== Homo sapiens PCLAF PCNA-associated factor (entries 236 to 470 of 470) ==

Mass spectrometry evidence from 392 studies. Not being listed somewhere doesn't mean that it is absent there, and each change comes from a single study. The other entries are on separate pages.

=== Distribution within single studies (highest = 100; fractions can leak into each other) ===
- HuH-6 cells 100, PH5CH hepatocytes 84, HuH-1 cells 65, HLF cells 62, down to SNU-182 cells 9
- SK-MEL-147 cells 100, LPS141 cells 82, NCI-H2030 cells 70, BLM cells 58, down to K562 cells 18
- MIA PaCa-2 cells 100, PANC-1 cells 79, HPAC cells 44, Panc 10.05 cells 40, down to AsPC-1 cells 23
- Huh-6 cells 100, PH5CH cells 84, HuH-1 cells 65, HLF cells 62, down to SNU-182 cells 9
- MOLM-16 cells 100, K562 cells 57, NOMO-1 cells 49

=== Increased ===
- thalidomide-degrader-resistant vs parental [human A1847 ovarian cancer cells]: 1.6-fold (n=4)
- NS1 G184R vs NS1 G184 virus (dsRNA-binding mutant, F103/M106 background) [human A549 cells]: 1.9-fold (n=6)
- IFN-beta deltaS13 10x vs mock [human A549 lung epithelial cells carrying an ISG15-promoter Renilla reporter (AIR cells)]: 1.7-fold (n=3)
- EBV infection (2 days) vs uninfected [primary B cells isolated from human peripheral blood and cultured]: 1.4-fold (n=3)
- EBV infection (4 days) vs uninfected [primary B cells isolated from human peripheral blood and cultured]: 16-fold (n=3)
- EBV infection (7 days) vs uninfected [primary B cells isolated from human peripheral blood and cultured]: 9.9-fold (n=3)
- EBV infection (14 days) vs uninfected [primary B cells isolated from human peripheral blood and cultured]: 11-fold (n=3)
- EBV infection (28 days) vs uninfected [primary B cells isolated from human peripheral blood and cultured]: 7.2-fold (n=3)
- embryoid bodies vs iPSCs [embryoid bodies differentiated from human hi12 iPSCs vs human hi12 induced pluripotent stem cells]: 1.6-fold (n=3)
- USP18 knockout vs wild type, both treated with IFN [human HAP1 cells]: 1.6-fold (n=3)
- IFNα2a vs untreated, in USP18 knockout [human HAP1 cells]: 2.1-fold (n=3)
- BRG1 knockout after 8 months vs early time point [human HCT116 colorectal cancer cells]: 1.5-fold (n=2)
- MFN2-FLAG re-expression vs MFN2 knockout [human HEK293 cells]: 1.8-fold (n=5)
- AOX expression in COX6B1 knockout vs COX6B1 knockout [human HEK293 cells]: 3.2-fold (n=3)
- chronic heat stress 39 °C for 1 day vs 37 °C, wild type [human HEK293T cells]: 2.7-fold (n=3)
- chronic heat stress 39 °C for 4 days vs 37 °C, Hsp90α knockout [human HEK293T cells]: 3.6-fold (n=3)
- MG132 vs DMSO in complete medium [human HEK293T cells]: 3.4-fold (n=4)
- MG132 vs DMSO in cysteine-free medium [human HEK293T cells]: 2.2-fold (n=4)
- HCMV infection (48 h) vs mock, in wild-type cells [human HFF-1 foreskin fibroblasts]: quantified only in WT HCMV 48h (n=4)
- MG132 (from 2 h after infection) vs no MG132, in vaccinia virus infection at 12 h [human HFFF-TERT fibroblasts]: 3.1-fold (n=3)
- 6 h (S phase) vs 0 h after release from palbociclib arrest [human hTERT-RPE-1 cells synchronised with palbociclib]: 4-fold (n=2)
- 10 h (G2) vs 0 h after release from palbociclib arrest [human hTERT-RPE-1 cells synchronised with palbociclib]: 5.7-fold (n=2)
- 15 h (M/early G1) vs 0 h after release from palbociclib arrest [human hTERT-RPE-1 cells synchronised with palbociclib]: 5.2-fold (n=2)
- 8 uM Bortezomib (4 h) vs untreated, proliferative cells [human IMR90 lung fibroblasts]: 1.8-fold (n=4)
- 8 uM Bortezomib (4 h) vs untreated, senescent cells [human IMR90 lung fibroblasts]: 1.9-fold (n=4)
- day 1 vs day 0 of neuronal differentiation [H9 human embryonic stem cells differentiating into induced neurons by NGN2 induction]: 3.3-fold (n=2)
- day 2 vs day 0 of neuronal differentiation [H9 human embryonic stem cells differentiating into induced neurons by NGN2 induction]: 1.7-fold (n=2)
- passage 0 vs day 17 of differentiation [human induced pluripotent stem cells differentiated into keratinocytes in culture]: quantified only in Passage 0 (n=5)
- erdafitinib-resistant vs parental [human JMSU1 bladder cancer cells]: 1.5-fold (n=3)
- pitavastatin plus GGPP vs pitavastatin alone, in BRAF-inhibitor resistant cells [human K029A melanoma cells]: 2.8-fold (n=3)
- large cell neuroendocrine carcinoma vs adenocarcinoma [early-stage non-small cell lung cancer tumours]: 1.5-fold (n=10)
- Melbourne Medium vs conventional DMEM, both in 2D culture [human MCF-7 breast cancer cells]: 2.4-fold (n=4)
- long-term estrogen-deprived (LTED) vs parental, both serum-starved and unstimulated [human MCF7 breast cancer cells]: 1.8-fold (n=3)
- KANSL2 overexpression vs empty-vector control [human NCI-H929 multiple myeloma cells]: 1.3-fold (n=4)
- 3 nM carfilzomib (16 h) vs DMSO [human OPM2 multiple myeloma cells]: 2.1-fold (n=3)
- VZV infection (48 h) vs uninfected [human SK-N-BE2 neuroblastoma cells]: 1.6-fold (n=12)
- VZV infection (22 h) vs uninfected [human SK-N-BE2 neuroblastoma cells]: 4.9-fold (n=4)
- VZV infection (30 h) vs uninfected [human SK-N-BE2 neuroblastoma cells]: 5.5-fold (n=4)
- chemotherapy vs DMSO [human SW620 colorectal adenocarcinoma cells expressing HLA-A*03:01]: 2.2-fold (n=3)
- 2% DMSO vs N2B27 medium without DMSO [human naive pluripotent stem cells differentiated in 2D culture toward trophectoderm]: 1.9-fold
- DYRK1A knockdown (doxycycline 72 h) vs same cells without doxycycline [human U251 glioblastoma cells carrying doxycycline-inducible shRNA]: 1.7-fold (n=3)
- CPSF6 knockdown vs non-silencing control, both at 32 °C [human U-2 OS osteosarcoma cells]: 1.7-fold (n=4)
- 32 °C vs 37 °C in CPSF6 knockdown cells [human U-2 OS osteosarcoma cells]: 2-fold (n=4)

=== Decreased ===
- 6 Gy irradiation (48 h) vs untreated, in PBRM1 knockout cells [human 1BR3-hTERT immortalized fibroblasts]: 20-fold (n=2)
- PeS-9 (4 µM, 48 h) vs DMSO vehicle [human 22Rv1 prostate cancer cells]: 5.7-fold (n=3)
- gemcitabine plus JNK-IN-8 vs gemcitabine alone [human A375 melanoma cells]: 2.5-fold (n=3)
- vemurafenib (24 h) vs untreated [human A375 melanoma cells]: 23-fold (n=3)
- riboflavin-deficient vs 1 µM riboflavin medium, 144 h [human A375 melanoma cells]: 3.9-fold (n=5)
- gefitinib (24 h) vs untreated, both with control siRNA [human A431 epidermoid carcinoma cells]: 1.6-fold (n=3)
- gefitinib (48 h) vs untreated, both with control siRNA [human A431 epidermoid carcinoma cells]: 2.6-fold (n=3)
- gefitinib (48 h) vs untreated, both with BCL6 siRNA [human A431 epidermoid carcinoma cells]: 1.9-fold (n=3)
- PR8 wild-type influenza A virus infection vs mock [human A549 cells]: 1.8-fold (n=6)
- PR8 virus with NS1 F103/M106 infection vs mock [human A549 cells]: 1.7-fold (n=6)
- NS1 G184R vs NS1 G184 virus (S103/I106 background) [human A549 cells]: 1.7-fold (n=6)
- NS1 G184R vs NS1 G184 virus (F103/M106 background) [human A549 cells]: 2.2-fold (n=6)
- RTCB knockout vs non-targeting control, both pre-treated with interferon alpha [human A549 lung adenocarcinoma cells pre-treated with interferon alpha]: 3.1-fold (n=4)
- A. baumannii outer membrane vesicles (100 μg/ml, 3 h) vs PBS [human A549 lung epithelial cells]: 2.6-fold (n=5)
- SARS-CoV-2 infection (24 h) vs mock [human A549-ACE2 cells]: 1.7-fold (n=4)
- tubercidin vs DMSO, SARS-CoV infected [human A549-ACE2 cells]: quantified only in SARS-CoV DMSO (n=4)
- SARS-CoV-2 infection (24 h) vs uninfected [human A549-ACE2 cells]: 2.1-fold (n=2)
- doxycycline-induced EWSR1-FLI1 knockdown vs untreated [human A673 Ewing sarcoma cells with doxycycline-inducible EWSR1-FLI1 shRNA]: 3.2-fold (n=3)
- 20 µM E2 vs untreated [human BT474 breast cancer cells]: 3-fold (n=4)
- SARS-CoV-2 infection (24 h) vs mock [human Calu-3 cells]: 1.3-fold (n=3)
- IMT1 (96 h) vs untreated [cultured human cancer cells]: 2.7-fold (n=5)
- tazemetostat vs DMSO, wild-type HIV-1 infection [human CD4+ T cells infected in vitro with wild-type HIV-1]: 3.6-fold (n=6)
- doxycycline-induced EWSR1-FLI1 knockdown vs untreated [human CHLA-10 Ewing sarcoma cells with doxycycline-inducible EWSR1-FLI1 shRNA]: 1.7-fold (n=3)
- doxycycline-induced EWSR1-ERG knockdown vs untreated [human CHLA-25 Ewing sarcoma cells with doxycycline-inducible EWSR1-ERG shRNA]: 1.9-fold (n=3)
- cortical organoids (IDMA medium) vs undifferentiated iPSCs [10-week cortical organoids differentiated from human induced pluripotent stem cells vs human induced pluripotent stem cells (UCLiOO017-A-1 line)]: quantified only in iPSC (n=3)
- 17-AAG vs DMSO, in wild-type cells [human cultured cell line]: 2.3-fold (n=3)
- 17-AAG vs DMSO, in CHIP knockout cells [human cultured cell line]: 5.3-fold (n=3)
- covalent PIN1 inhibitor CL41 vs DMSO [cultured human cells]: 1.8-fold (n=2)
- covalent PIN1 inhibitor CL71 vs DMSO [cultured human cells]: 1.4-fold (n=2)
- Torin vs DMSO [cultured human cells (FamC set)]: 1.4-fold (n=4)
- Torin vs DMSO [cultured human cells (FamB set)]: 1.3-fold (n=4)
- Torin plus ATR inhibitor vs Torin alone [cultured human cells (FamB set)]: 1.8-fold (n=4)
- cysteine vs untreated [human cultured cells]: 2.3-fold (n=3)
- C7 (10 µM, 1 h) vs DMSO, both stimulated with bFGF [human D425 medulloblastoma cells]: 1.4-fold (n=3)
- 14 days of differentiation (PBS) vs undifferentiated [human neural stem cells differentiated in culture for 14 days vs human neural stem cells in culture]: 4.1-fold (n=3)
- miR-195-5p mimic vs negative control mimic [human DLD-1 colorectal cancer cells]: 2.2-fold (n=3)
- miR-497-5p mimic vs negative control mimic [human DLD-1 colorectal cancer cells]: 2.3-fold (n=3)
- embryoid body differentiation vs undifferentiated stem cells [embryoid bodies differentiated from human H9 embryonic stem cells vs human H9 embryonic stem cells]: 2.5-fold (n=3)
- embryoid body differentiation vs undifferentiated stem cells [embryoid bodies differentiated from human HS980 embryonic stem cells vs human HS980 embryonic stem cells]: 2.4-fold (n=3)
- doxycycline-induced EWSR1-FLI1 knockdown vs untreated [human EW-1 Ewing sarcoma cells with doxycycline-inducible EWSR1-FLI1 shRNA]: 2.3-fold (n=3)
- doxycycline-induced EWSR1-FLI1 knockdown vs untreated [human EW-22 Ewing sarcoma cells with doxycycline-inducible EWSR1-FLI1 shRNA]: 46-fold (n=3)
- 5 µM FRB44 vs untreated [patient-derived GNS166 glioma stem cells cultured as adherent neural stem cell cultures]: 6.9-fold (n=4)
- 5 µM FRB56 vs untreated [patient-derived GNS166 glioma stem cells cultured as adherent neural stem cell cultures]: 8-fold (n=4)
- YRDC knockdown vs control knockdown, both in high threonine medium [human GSC456 glioblastoma stem cells]: 1.4-fold (n=4)
- gefitinib-resistant HCC827/GR vs parental HCC827 [human HCC827 lung adenocarcinoma cells]: quantified only in HCC827 parental (n=3)
- auxin-induced UPF1 depletion (18 h) vs DMSO [human HCT116 cells with auxin-inducible degron-tagged UPF1]: 2-fold (n=5)
- auxin-induced UPF1 depletion (24 h) vs DMSO [human HCT116 cells with auxin-inducible degron-tagged UPF1]: 2.1-fold (n=4)
- MRPS27 knockout vs wild type [human HEK293 cells]: quantified only in wild-type (n=4)
- HA-tagged Orf9b expression vs mock, in wild-type cells [human HEK293 cells grown on galactose medium]: quantified only in WT mock (n=4)
- BI03058451 (1 µM, 24 h) vs DMSO [human HEK293 cells]: 3.8-fold (n=3)
- cycloheximide (100 µg/ml, 24 h) vs DMSO [human HEK293 cells]: 3.6-fold (n=3)
- CC-885 (1 µM, 24 h) vs DMSO [human HEK293 cells]: 3.3-fold (n=3)
- COX6B1 knockout vs wild type [human HEK293 cells]: 2.4-fold (n=3)
- SDHA knockout vs control [human HEK293 cells]: 1.8-fold (n=3)
- hypoxia (1% O2, 1 week) vs normoxia (21% O2) [human HEK293 wild-type cells]: 2-fold (n=3)
- DMAC1 knockout vs wild type [human HEK293T cells]: quantified only in wild type (n=3)
- NDUFAF1 knockout vs wild type [human HEK293T cells]: 1.5-fold (n=3)
- NDUFAF4 knockout vs wild type [human HEK293T cells]: 2.4-fold (n=3)
- NDUFB3 knockout vs wild type [human HEK293T cells]: 2.9-fold (n=3); this study has 2 more such comparisons
- 15 µM BI8626 (24 h) vs DMSO vehicle [human HEK293T cells]: 1.7-fold (n=4)
- 10-fold excess cysteine vs complete medium (24 h) [human HEK293T cells]: 2.2-fold (n=4)
- diclofenac plus interleukin-6 vs interleukin-6 alone [human HepG2 hepatoma cells]: 2.4-fold (n=3)
- diclofenac vs DMSO vehicle [human HepG2 hepatoma cells]: 2.6-fold (n=3)
- venetoclax-azacitidine resistant subline vs parental [human HL-60 acute myeloid leukemia cells]: 2-fold (n=4)
- sodium butyrate (0.5 mM, 5 days) vs undifferentiated [human HL-60 clone 15 cells]: 2.9-fold (n=4)
- sodium butyrate plus IL-5 (5 days) vs undifferentiated [human HL-60 clone 15 cells]: 5.8-fold (n=4)
- narciclasine (24 h) vs DMSO [human HMC3 microglial cells]: 1.6-fold (n=3)
- Torin2 (24 h) vs DMSO [human HMC3 microglial cells]: 2.4-fold (n=3)
- RSL3 vs vehicle (DMSO) [human HT-1080 fibrosarcoma cells]: 1.9-fold (n=3)
- PHD2 and GSTP1 double knockout vs control [human HT29 colorectal cancer cells]: 3.3-fold (n=3)
- MERS-CoV infection (24 h) vs mock [human Huh7 hepatoma cells]: 2.5-fold (n=3)
- PHLDA1 silencing vs control shRNA [human IMR-32 neuroblastoma cells stably transduced with shRNA lentivirus]: 2-fold (n=5)
- replicative senescent vs proliferative [NP-40-soluble fraction of human IMR90 lung fibroblasts]: 4.8-fold (n=4)
- replicative senescent vs proliferative, both ATP-supplemented [NP-40-soluble fraction of human IMR90 lung fibroblasts]: 4.2-fold (n=4)
- Inflachromene (5 days) vs untreated [proliferative early-passage human IMR90 lung fibroblasts]: quantified only in untreated (n=3)
- DMAG-17 (3 days) vs untreated [proliferative early-passage human IMR90 lung fibroblasts]: 5.1-fold (n=3)
- hydrogen peroxide (2 h, lysed 24 h later) vs untreated [proliferative early-passage human IMR90 lung fibroblasts]: 6.8-fold (n=3)
- replicative senescence vs proliferative cells [human IMR90 lung fibroblasts]: 2.6-fold (n=4)
- replicative senescence vs proliferative [human IMR90 lung fibroblasts]: 2-fold (n=4)
- replicative senescence vs proliferative, both treated with 8 uM Bortezomib for 4 h [human IMR90 lung fibroblasts]: 1.8-fold (n=4)
- induced hepatocytes vs iPSCs, both control [induced hepatocytes differentiated from human iPSCs in culture vs human induced pluripotent stem cells]: quantified only in iPSC control (n=5)
- Ngn2-induced neurons (18 days) vs hiPSCs [human hiPSC-derived Ngn2-induced neurons vs human hiPSCs]: 13-fold (n=2)
- differentiation time point 10 vs time point 1 [human iPSC-derived NGN2-induced glutamatergic neurons]: 3.7-fold (n=2)
- day 4 vs day 0 of neuronal differentiation [H9 human embryonic stem cells differentiating into induced neurons by NGN2 induction]: 1.4-fold (n=2)
- day 8 vs day 0 of neuronal differentiation [H9 human embryonic stem cells differentiating into induced neurons by NGN2 induction]: 3-fold (n=2)
- day 10 vs day 0 of neuronal differentiation [H9 human embryonic stem cells differentiating into induced neurons by NGN2 induction]: 3-fold (n=2)
- day 12 vs day 0 of neuronal differentiation [H9 human embryonic stem cells differentiating into induced neurons by NGN2 induction]: 2.6-fold (n=2)
- Torin vs untreated, in quintuple ER-phagy receptor knockout [day-12 induced neurons derived from human H9 embryonic stem cells]: 1.5-fold (n=3)
- day 7 of neuronal induction vs undifferentiated iPSCs [human iPSC-derived cells carrying doxycycline-inducible NGN2, cultured feeder-free]: quantified only in iPSC (n=3)
- day 14 of neuronal induction vs undifferentiated iPSCs [human iPSC-derived cells carrying doxycycline-inducible NGN2, cultured feeder-free]: 5.5-fold (n=3)
- day 17 of differentiation vs day 0 [human induced pluripotent stem cells differentiated into keratinocytes in culture]: quantified only in Day 0 (n=5)
- day 3 of neuronal differentiation vs undifferentiated iPSCs [human KOLF2.1J iPSCs differentiated into neurons in culture]: 1.7-fold (n=5)
- day 10 of neuronal differentiation vs undifferentiated iPSCs [human KOLF2.1J iPSCs differentiated into neurons in culture]: quantified only in day 0 (n=5)
- day 14 of neuronal differentiation vs undifferentiated iPSCs [human KOLF2.1J iPSCs differentiated into neurons in culture]: quantified only in day 0 (n=5)
- day 21 of neuronal differentiation vs undifferentiated iPSCs [human KOLF2.1J iPSCs differentiated into neurons in culture]: quantified only in day 0 (n=5)
- day 28 of neuronal differentiation vs undifferentiated iPSCs [human KOLF2.1J iPSCs differentiated into neurons in culture]: quantified only in day 0 (n=5)
- pitavastatin (24 h) vs DMSO, in BRAF-inhibitor resistant cells [human K029A melanoma cells]: 3-fold (n=3)
- pitavastatin (24 h) vs DMSO, in LacZ-expressing cells [chronically BRAF-inhibitor adapted human K029A melanoma cells]: 2.1-fold (n=3)
- CDS2 knockout vs control sgRNA [human K562 leukemia cells]: 2.6-fold (n=4)
- imatinib vs untreated in K562 [human K562 chronic myeloid leukemia cells and their imatinib-resistant derivative ImR]: 2.4-fold (n=4)
- 10-fold excess cysteine vs complete medium (24 h) [human K562 cells]: 2.1-fold (n=4)
- azacitidine (6 h) vs vehicle [human Kasumi-1 cells]: 1.3-fold (n=3)
- TGF-β for 48 h (samples labelled tgfb_2ug) vs untreated [primary human kidney proximal tubular epithelial cells (hTECs) expanded in culture]: 1.3-fold (n=3)
- differentiation day 1 (24 h) vs proliferating myoblasts (day -1) [immortalized human KM155C25 skeletal muscle satellite cells]: 5.1-fold (n=3)
- differentiation day 2 (48 h) vs proliferating myoblasts (day -1) [immortalized human KM155C25 skeletal muscle satellite cells]: 6.8-fold (n=3)
- differentiation day 3 (72 h) vs proliferating myoblasts (day -1) [immortalized human KM155C25 skeletal muscle satellite cells]: 5.8-fold (n=3)
- differentiation day 4 (96 h) vs proliferating myoblasts (day -1) [immortalized human KM155C25 skeletal muscle satellite cells]: 4.4-fold (n=3)
- 10 nM R1881 vs ethanol vehicle [human LNCaP cells grown in charcoal-stripped serum medium]: quantified only in vehicle (n=3)
- day 15 of differentiation vs day 0, wild type [human LUHMES cells differentiated towards neurons in culture]: quantified only in WT day 0 (n=3)
- FGF2 (24 h) vs control [human MCF-7 breast cancer cells]: 5.8-fold (n=3)
- FGF4 (24 h) vs control [human MCF-7 breast cancer cells]: 5.5-fold (n=3)
- STARD7 shRNA knockdown vs control shRNA [human MCF7 breast cancer cells]: 5.7-fold (n=3)
- alpelisib (6 h) vs vehicle [human MCF-7 cells]: 1.3-fold (n=3)
- buparlisib (6 h) vs vehicle [human MCF-7 cells]: 1.3-fold (n=3)
- tamoxifen-resistant (TAMR) vs parental, both serum-starved and unstimulated [human MCF7 breast cancer cells]: 5.4-fold (n=3)
- CD44 siRNA knockdown vs control [human MDA-MB-231 breast cancer cells]: 2.6-fold (n=3)
- palbociclib (7 days) vs DMSO, in serum-containing medium [human MDA-MB-231 breast cancer cells]: 6.4-fold (n=2)
- palbociclib (7 days) vs DMSO, serum-free medium for the last 24 h [human MDA-MB-231 breast cancer cells]: 5.2-fold (n=3)
- WEHI-092 (10 µM, 24 h) vs DMSO [human MDA-MB-231 breast cancer cells]: 2.1-fold (n=5)
- WEHI-092 (6 h) vs DMSO [human MDA-MB-231 breast cancer cells]: 2.3-fold (n=5)
- WEHI-092 (24 h) vs DMSO [human MDA-MB-231 breast cancer cells]: 2.1-fold (n=5)
- doxycycline-induced EWSR1-FLI1 knockdown vs untreated [human MHH-ES-1 Ewing sarcoma cells with doxycycline-inducible EWSR1-FLI1 shRNA]: 4.7-fold (n=3)
- JPH203 vs untreated [human MIA PaCa-2 pancreatic cancer cells]: 1.9-fold (n=3)
- palbociclib (24 h) vs DMSO [human MM.1S multiple myeloma cells]: 4.4-fold (n=2)
- YKL-06-102 (24 h) vs DMSO [human MM.1S multiple myeloma cells]: 3.5-fold (n=2)
- dexamethasone vs solvent control [human MM1.S multiple myeloma cells]: 1.9-fold (n=4)
- dexamethasone plus spironolactone 10 µM vs solvent control [human MM1.S multiple myeloma cells]: 2.2-fold (n=4)
- E14 (1 µM, 18 h) vs DMSO [human MM.1S multiple myeloma cells]: 2.6-fold (n=4)
- 100 nM crenolanib vs DMSO control [human MOLM-14 acute myeloid leukemia cells]: 3-fold (n=3)
- crenolanib plus HPI-1 combination vs DMSO control [human MOLM-14 acute myeloid leukemia cells]: 4.7-fold (n=3)
- doxycycline-induced CDS2 knockout vs DMSO vehicle [human MP41 uveal melanoma cells expressing Cas9 with a doxycycline-inducible CDS2 sgRNA]: 1.5-fold (n=3)
- CDS2 knockout vs control sgRNA [human NCI-H2030 lung cancer cells]: 1.9-fold (n=4)
- compound T (48 h) vs DMSO [human NCI-H660 cells]: 13-fold (n=3)
- DOT1L inhibitor plus EZH2 inhibitor vs DMSO [human OCI-Ly18 diffuse large B cell lymphoma cells]: 1.6-fold (n=4)
- doxycycline-induced CDS2 knockout vs DMSO vehicle [human OMM2.5 uveal melanoma cells expressing Cas9 with a doxycycline-inducible CDS2 sgRNA]: 5.5-fold (n=3)
- PRLX-93936 (500 nM, 10 h) vs DMSO [human PANC-1 pancreatic cancer cells]: 1.8-fold (n=3)
- RMC-7977 (24 h) vs DMSO [human PANC-1 pancreatic cancer cells]: 2.2-fold (n=3)
- RMC-7977 (168 h) vs DMSO [human PANC-1 pancreatic cancer cells]: 2.2-fold (n=3)
- 500 nM brequinar (7 days) vs DMSO [human PaTu-8902 pancreatic cancer cells]: 1.4-fold (n=3)
- 5 uM brequinar (7 days) vs DMSO [human PaTu-8902 pancreatic cancer cells]: 2.3-fold (n=3)
- compound T (48 h) vs DMSO [human PC3 cells]: quantified only in PC3 DMSO (n=3)
- doxycycline-induced EWSR1-FLI1 knockdown vs untreated [human RD-ES Ewing sarcoma cells with doxycycline-inducible EWSR1-FLI1 shRNA]: 3.7-fold (n=3)
- heterozygous USP7 knockout vs wild type, differentiated [human SH-SY5Y neuroblastoma cells]: 1.5-fold (n=3)
- FT671 vs DMSO, undifferentiated [human SH-SY5Y neuroblastoma cells]: 8-fold (n=3)
- differentiation for 10 days vs undifferentiated, wild type [human SH-SY5Y neuroblastoma cells]: quantified only in WT undifferentiated (n=3)
- 10-fold excess cysteine vs complete medium (24 h) [human SKBR3 cells]: 3-fold (n=3)
- doxycycline-induced EWSR1-FLI1 knockdown vs untreated [human SK-ES-1 Ewing sarcoma cells with doxycycline-inducible EWSR1-FLI1 shRNA]: 2.6-fold (n=3)
- EPEC-1 TirAA infection (2 h) vs uninfected [human SNU-C5 colorectal cancer cells]: 1.6-fold (n=2)
- DOT1L inhibitor plus EZH2 inhibitor vs DMSO [human SU-DHL-6 diffuse large B cell lymphoma cells]: 1.6-fold (n=4)
- hypoxia vs normoxia, both at pH 7.4 [human SW1222 colorectal cancer cells]: 2.5-fold (n=3)
- SW620 vs SW480 cells [human SW620 colorectal adenocarcinoma cells vs human SW480 colorectal adenocarcinoma cells]: 2.4-fold (n=3)
- Pladienolide B (1.5 nM, 48 h) vs untreated [human SW620 colorectal adenocarcinoma cells]: 1.4-fold (n=3)
- chronic vs acute stimulation at day 6 [in vitro stimulated primary human T cells]: 3.2-fold (n=3)
- chronic vs acute stimulation at day 8 [in vitro stimulated primary human T cells]: 4.6-fold (n=3)
- day 60 vs day 40 [intact dorsal forebrain-enriched telencephalic organoids grown from human H9 embryonic stem cells]: 1.8-fold (n=3)
- Semliki Forest virus infection vs mock [human THP-1 cells]: 2.9-fold (n=4)
- Nutlin-3a (24 h) vs DMSO, in parental cells [human U2OS osteosarcoma cells]: 4.6-fold (n=10)
- Nutlin-3a (24 h) vs DMSO, in RFX7 knock-out cells [human U2OS osteosarcoma cells]: 5.5-fold (n=10)
- CPSF6 knockdown vs non-silencing control, both at 39 °C [human U-2 OS osteosarcoma cells]: 1.7-fold (n=4)
- 100 mM ethanol for 48 h vs untreated [human VL-17A cells (HepG2 derivative overexpressing alcohol dehydrogenase and CYP2E1)]: 5.5-fold (n=5)

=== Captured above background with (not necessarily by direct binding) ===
- 1 µM EdU vs no EdU [EdU-labelled chromatin pull-downs from human cultured cells]: quantified only in 1 µM EdU (n=3)
- MIB1-APEX2 vs APEX2-mKate, both uninfected [streptavidin pull-downs of APEX2 proximity-labelled proteins from MIB1 knockout human Hap1 cells stably expressing APEX2 fusion proteins]: 2.5-fold (n=3)
- GSE1-V5 pull-down vs untagged control pull-down, both etoposide-treated [anti-V5 pull-downs from human HAP1 cells]: 2.4-fold (n=3)
- EdU-biotin nascent DNA pull-down vs no biotin-azide control [nascent DNA iPOND pull-downs from human HCT116 cells]: quantified only in untreated (n=3)
- eGFP-FAN1 pull-down vs parental cells without GFP-FAN1 [GFP-Trap pull-downs from nuclear-enriched extracts of human HEK293 Flp-In T-REx cells]: 7.8-fold (n=4)
- GFP-VPS4a pull-down vs GFP control pull-down [anti-GFP pull-downs from human U2OS cells]: quantified only in VPS4a bait (n=3)

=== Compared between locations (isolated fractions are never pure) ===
- foreskin fibroblasts vs H9 embryonic stem cells [Homo sapiens]: 2.6-fold lower (n=3)
- immortalized HCMEC/D3 cells vs primary HBMVEC [Homo sapiens]: 2.8-fold higher (n=3)
- HepG2 cells vs PH5CH hepatocytes [Homo sapiens]: 1.9-fold lower (n=3)
- HT-29 cells vs iPSCs [Homo sapiens]: 2.9-fold higher (n=3)
- hSYN1::dTomato+ neurons vs SOX2::EGFP+ progenitors at day 40 [Homo sapiens]: 3.8-fold lower (n=3)
- hSYN1::dTomato+ neurons vs SOX2::EGFP+ progenitors at day 60 [Homo sapiens]: 4.4-fold lower (n=3)
- hSYN1::dTomato+ neurons vs SOX2::EGFP+ progenitors at day 90 [Homo sapiens]: 5.2-fold lower (n=3)
- hSYN1::dTomato+ neurons vs SOX2::EGFP+ progenitors at day 120 [Homo sapiens]: 5.9-fold lower (n=3)
- PC3 vs 22RV1 cells, both vehicle controls in full medium [Homo sapiens]: 2.9-fold lower (n=2)

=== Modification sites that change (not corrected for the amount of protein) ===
- K24 acetylation (Q15004): MS-275 (3 µM, 24 h) vs untreated [human HAP1 cells]: 1.7-fold higher (n=3)
- K78 acetylation (Q15004): HDAC3 knockout with catalytically inactive HDAC3 vs wild type [human HAP1 cells]: 1.5-fold lower (n=3)
- K93 acetylation (Q15004): KANSL2 knockout vs wild type [human JJN3 multiple myeloma cells]: 1.5-fold higher (n=4)
- S28 phosphorylation (Q15004): 10% serum (10 min) vs untreated [human HaCaT cells]: 7.6-fold higher (n=4)
- S28 phosphorylation (Q15004): 10% serum (10 min) vs untreated [human ML-1 cells]: 8.3-fold higher (n=4)
- S28 phosphorylation (Q15004): okadaic acid vs untreated [human retinal pigment epithelial cells]: 2.2-fold higher (n=3)
- S72 phosphorylation (Q15004): 30 min anti-IgM stimulation vs unstimulated, both with DMSO solvent [human BL-2 Burkitt lymphoma cells]: 2.2-fold lower (n=2)
- S72 phosphorylation (Q15004): tamoxifen-resistant (TAMR) vs parental, both serum-starved and unstimulated [human MCF7 breast cancer cells]: 7.1-fold lower (n=3)
- S72 phosphorylation (Q15004): vvDD-IL2 vaccinia virus infection vs mock [human PANC-1 pancreatic carcinoma cells]: 1.7-fold lower (n=4)
- S72 phosphorylation (Q15004): USP7 inhibitor (2 h) vs untreated [human retinal pigment epithelial cells]: 1.4-fold higher (n=3)
- S72 phosphorylation (Q15004): okadaic acid vs untreated [human retinal pigment epithelial cells]: 1.7-fold higher (n=3)
- S8 phosphorylation (Q15004): 10% serum (10 min) vs untreated [human DLD-1 cells]: 2.2-fold higher (n=4)